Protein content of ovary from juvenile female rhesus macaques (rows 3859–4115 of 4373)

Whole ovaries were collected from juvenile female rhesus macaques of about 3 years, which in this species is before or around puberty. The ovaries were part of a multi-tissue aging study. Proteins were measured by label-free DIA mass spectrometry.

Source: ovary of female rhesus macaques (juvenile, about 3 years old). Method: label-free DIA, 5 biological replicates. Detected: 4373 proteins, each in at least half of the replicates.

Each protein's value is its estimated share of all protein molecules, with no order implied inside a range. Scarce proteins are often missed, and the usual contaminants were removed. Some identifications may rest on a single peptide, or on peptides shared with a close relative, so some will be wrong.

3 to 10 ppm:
* A0A0H4LVG0 (Immunglobulin light chain variable region)
* A0A1D5Q0F3
* A0A1D5Q1X0
* A0A1D5Q507
* A0A1D5Q5K4
* A0A1D5Q5L2
* A0A1D5Q6V5
* A0A1D5Q7P0
* A0A1D5Q8B0
* A0A1D5Q9Q0
* A0A1D5QAG2
* A0A1D5QAL8 (Probable ATP-dependent RNA helicase DDX56)
* A0A1D5QB80
* A0A1D5QC18
* A0A1D5QEA3
* A0A1D5QFW4
* A0A1D5QH55
* A0A1D5QIS1
* A0A1D5QKY0
* A0A1D5QLE7
* A0A1D5QMS5
* A0A1D5QNU0
* A0A1D5QQI2
* A0A1D5QQT6
* A0A1D5QRK1
* A0A1D5QS13
* A0A1D5QSX3
* A0A1D5QVT3
* A0A1D5QY16
* A0A1D5QY74
* A0A1D5QYW4
* A0A1D5R070
* A0A1D5R074
* A0A1D5R082
* A0A1D5R0M4
* A0A1D5R1H3
* A0A1D5R1J4
* A0A1D5R2D6
* A0A1D5R394 (Large ribosomal subunit protein bL27m)
* A0A1D5R416
* A0A1D5R789
* A0A1D5RAA7
* A0A1D5RAZ0
* A0A1D5RCR3
* A0A1D5RDB8
* A0A1D5RDF7
* A0A1D5RFA2
* A0A1D5RHY7
* A0A1D5RI42
* A0A1D5RL41
* AASS (Alpha-aminoadipic semialdehyde synthase, mitochondrial)
* ACSL1 (Long-chain-fatty-acid--CoA ligase)
* ADA (Adenosine deaminase)
* ADGRL2 (Adhesion G protein-coupled receptor L2)
* AKT2 (non-specific serine/threonine protein kinase)
* ALKBH4 (AlkB homolog 4, lysine demethylase)
* ANO10 (Anoctamin)
* APPL2 (DCC-interacting protein 13-beta)
* ARFGAP2 (ADP-ribosylation factor GTPase-activating protein 2)
* ARHGEF10 (Rho guanine nucleotide exchange factor 10)
* ARL6IP1 (ARL6 interacting reticulophagy regulator 1)
* ARL6IP6 (ADP-ribosylation factor-like protein 6-interacting protein 6)
* ARMCX3 (Armadillo repeat-containing X-linked protein 3)
* ARSB (Arylsulfatase B)
* AS3MT (Arsenite methyltransferase)
* ATM (Serine-protein kinase ATM)
* AUH (AU RNA binding methylglutaconyl-CoA hydratase)
* B6CJX9
* BCCIP (BRCA2 and CDKN1A interacting protein)
* BCL7C (BAF chromatin remodeling complex subunit BCL7C)
* BRAF (non-specific serine/threonine protein kinase)
* BRCC3 (Lys-63-specific deubiquitinase)
* C1QB (Complement C1q B chain)
* C1QC (Complement C1q C chain)
* C1S (Complement C1s subcomponent)
* CASP2 (Caspase-2)
* CD276 (CD276 antigen)
* CHURC1 (Protein farnesyltransferase subunit beta)
* CIAO3 (Cytosolic iron-sulfur assembly component 3)
* CIC (Protein capicua homolog)
* COL8A1 (Collagen type VIII alpha 1 chain)
* COMMD5 (COMM domain-containing protein 5)
* COMMD8 (COMM domain containing 8)
* COX7C (Cytochrome c oxidase subunit 7C, mitochondrial)
* CRTAC1 (Cartilage acidic protein 1)
* CYTH3 (Cytohesin 3)
* DCUN1D5 (DCN1-like protein)
* DDX50 (ATP-dependent RNA helicase DDX50)
* DECR2 (Nucleoside diphosphate kinase, mitochondrial)
* DMAC2L (ATP synthase subunit s, mitochondrial)
* DMAP1 (DNA methyltransferase 1-associated protein 1)
* DOCK7 (Dedicator of cytokinesis 7)
* DRB1 (MHC class II antigen)
* ECM1 (Extracellular matrix protein 1)
* EGK_01337 (Integrator complex subunit 3)
* EGK_02980 (Heme oxygenase 1)
* EGK_03188 (Selenoprotein O)
* EGK_04088 (Inhibitor of nuclear factor kappa-B kinase-interacting protein)
* EGK_04305 (Zinc finger CCHC domain-containing protein 8)
* EGK_10094 (Ferredoxin-2, mitochondrial)
* EGK_10365 (Cartilage intermediate layer protein 2)
* EGK_12111 (Phosphoinositide 3-kinase regulatory subunit 4)
* EGK_12662 (HIRA-interacting protein 3)
* EGK_14674 (Small ribosomal subunit protein mS40)
* EGK_14680 (Mediator of DNA damage checkpoint protein 1)
* EGK_14957 (Adenosine 3'-phospho 5'-phosphosulfate transporter 1)
* EGK_15166 (Midasin)
* EGK_16274 (Trafficking protein particle complex subunit 11)
* EGK_18505 (Serpin domain-containing protein)
* EGK_18884 (Ankyrin-1)
* EGK_19037 (RPE-spondin)
* EGK_19405 (Nucleolar GTP-binding protein 1)
* EGK_19482 (Integrin alpha-8)
* EGK_19613 (FAM21/CAPZIP domain-containing protein)
* EGK_20580 (Protein LAS1-like protein)
* EGK_21347 (Ig-like domain-containing protein)
* ERLEC1 (Endoplasmic reticulum lectin)
* EXOSC5 (Exosome complex component RRP46)
* F6PWV4
* F6R3N5
* F6RA20
* F6RTF2
* F6RYI5
* F6S7L7
* F6SFU7
* F6SXG0
* F6TS77
* F6USU2
* F6V457 (Uncharacterized protein)
* F6VD19
* F7DG40
* F7ED82
* F7GSN3
* F7GTZ5
* F7GVL8
* F7GVM8
* F7H239
* F7H4K6
* F7HET5
* F7HI13
* F7HPR8
* F7HQM6
* FBLIM1 (Filamin-binding LIM protein 1)
* FBXL20 (F-box/LRR-repeat protein 2)
* FBXO21 (F-box protein 21)
* FHL3 (Four and a half LIM domains protein 3)
* FMNL2 (Formin like 2)
* FRMD8 (FERM domain-containing protein 8)
* FYTTD1 (UAP56-interacting factor)
* GCLM (Glutamate--cysteine ligase regulatory subunit)
* GEMIN5 (Gem-associated protein 5)
* GFM1 (Elongation factor G, mitochondrial)
* GLT8D1 (Glycosyltransferase 8 domain-containing protein 1)
* GLUL (Glutamine synthetase)
* GNE (Bifunctional UDP-N-acetylglucosamine 2-epimerase/N-acetylmannosamine kinase)
* GNMT (Glycine N-methyltransferase)
* GOLIM4 (Golgi integral membrane protein 4)
* GRK2 (G protein-coupled receptor kinase)
* GRN (Progranulin)
* GTF2B (Transcription initiation factor IIB)
* GYS2 (Glycogen [starch] synthase)
* HEATR1 (HEAT repeat-containing protein 1)
* HINT3 (Adenosine 5'-monophosphoramidase HINT3)
* HTT (Huntingtin)
* ICMT (Protein-S-isoprenylcysteine O-methyltransferase)
* IL1RAP (Interleukin-1 receptor accessory protein)
* INPP4A (Inositol polyphosphate-4-phosphatase type I A)
* INPPL1 (Phosphatidylinositol 3,4,5-trisphosphate 5-phosphatase 2)
* INTS1 (Integrator complex subunit 1)
* INTS8 (Integrator complex subunit 8)
* ITGAE (Nuclear cap-binding protein subunit 3)
* JPT1 (Jupiter microtubule associated homolog 1)
* KDM1B ([histone-H3]-N(6),N(6)-dimethyl-L-lysine(4) FAD-dependent demethylase)
* KIF18A (Kinesin-like protein)
* LARP4B (La ribonucleoprotein 4B)
* LEMD3 (Inner nuclear membrane protein Man1)
* LOC714689 (Nuclear factor NF-kappa-B p100 subunit)
* LOXL1 (protein-lysine 6-oxidase)
* LSG1 (Large subunit GTPase 1 homolog)
* LYPLAL1 (Lysophospholipase-like protein 1)
* MAPK14 (Mitogen-activated protein kinase 14)
* MCMBP (Mini-chromosome maintenance complex-binding protein)
* MEAK7 (MTOR-associated protein MEAK7)
* MLYCD (Malonyl-CoA decarboxylase, mitochondrial)
* MRPS17 (Small ribosomal subunit protein uS17m)
* MRPS26 (Small ribosomal subunit protein mS26)
* MRPS35 (28S ribosomal protein S35, mitochondrial isoform 1)
* NAA35 (N-alpha-acetyltransferase 35, NatC auxiliary subunit)
* NAB2 (NGFI-A binding protein 2)
* NCF2 (Neutrophil cytosol factor 2)
* NIPBL (Nipped-B protein)
* NOB1 (RNA-binding protein NOB1)
* NPHP1 (Nephrocystin-1)
* NPR2 (Guanylate cyclase)
* NTAN1 (N-terminal asparagine amidase)
* PAAF1 (Proteasomal ATPase-associated factor 1)
* PACS1 (Phosphofurin acidic cluster sorting protein 1)
* PAK4 (non-specific serine/threonine protein kinase)
* PARS2 (Probable proline--tRNA ligase, mitochondrial)
* PES1 (Pescadillo homolog)
* PHAX (Phosphorylated adapter RNA export protein)
* PHC3 (Polyhomeotic homolog 3)
* PHYKPL (5-phosphohydroxy-L-lysine phospho-lyase)
* PIGK (GPI-anchor transamidase)
* PMPCA (Mitochondrial-processing peptidase subunit alpha)
* POLR2H (DNA-directed RNA polymerases I, II, and III subunit RPABC3)
* PPP2R5A (Serine/threonine-protein phosphatase 2A 56 kDa regulatory subunit)
* PPP6R1 (Protein phosphatase 6 regulatory subunit 1)
* PRKAG1 (5'-AMP-activated protein kinase subunit gamma-1)
* PTBP3 (Polypyrimidine tract-binding protein 3)
* PTPRF (Receptor-type tyrosine-protein phosphatase F)
* PWP1 (Periodic tryptophan protein 1 homolog)
* RAB12 (Ras-related protein Rab-12)
* RABEPK (Rab9 effector protein with kelch motifs)
* RABGAP1 (Rab GTPase-activating protein 1)
* RABGEF1 (Rab5 GDP/GTP exchange factor)
* RABGGTA (Geranylgeranyl transferase type-2 subunit alpha)
* RBKS (Ribokinase)
* RCOR1 (REST corepressor 1)
* RIMOC1 (RAB7A interacting MON1-CCZ1 complex subunit 1)
* RMND1 (Required for meiotic nuclear division 1 homolog)
* RNF20 (E3 ubiquitin protein ligase)
* SCAF8 (SR-related CTD associated factor 8)
* SH3BP5 (SH3 domain-binding protein 5)
* SIRT3 (Sirtuin 3)
* SMUG1 (Single-strand selective monofunctional uracil DNA glycosylase)
* SPTB (Spectrin beta chain)
* SRR (Serine racemase)
* STAB1 (Stabilin-1)
* STK39 (non-specific serine/threonine protein kinase)
* STK4 (Serine/threonine-protein kinase 4)
* STYXL1 (Serine/threonine/tyrosine interacting like 1)
* TAF5 (Transcription initiation factor TFIID subunit 5)
* TAMM41 (Phosphatidate cytidylyltransferase, mitochondrial)
* TATDN1 (Deoxyribonuclease TATDN1)
* TBC1D1 (TBC1 domain family member 1)
* TBL1X (Transducin beta like 1 X-linked)
* TCAF1 (TRPM8 channel associated factor 1)
* TCF25 (Transcription factor 25)
* TCIRG1 (V-type proton ATPase subunit a)
* TEP1 (Telomerase protein component 1)
* TIMM10B (Mitochondrial import inner membrane translocase subunit)
* TIMM44 (Mitochondrial import inner membrane translocase subunit TIM44)
* TMBIM1 (Transmembrane BAX inhibitor motif containing 1)
* TMEM126A (Transmembrane protein 126A)
* TPBG (Trophoblast glycoprotein)
* TRRAP (Transformation/transcription domain associated protein)
* TSC22D3 (TSC22 domain family protein 3)
* TUSC3 (Tumor suppressor candidate 3)
* UPF3B (UPF3B regulator of nonsense mediated mRNA decay)
* USP15 (Ubiquitin carboxyl-terminal hydrolase)
* VCPIP1 (Deubiquitinating protein VCPIP1)
* VPS35L (VPS35 endosomal protein-sorting factor-like)
* VPS52 (Vacuolar protein sorting-associated protein 52 homolog)
* VWA8 (von Willebrand factor A domain-containing protein 8)
* WASH1 (WAS protein family homolog 1)
* WASHC4 (WASH complex subunit 4)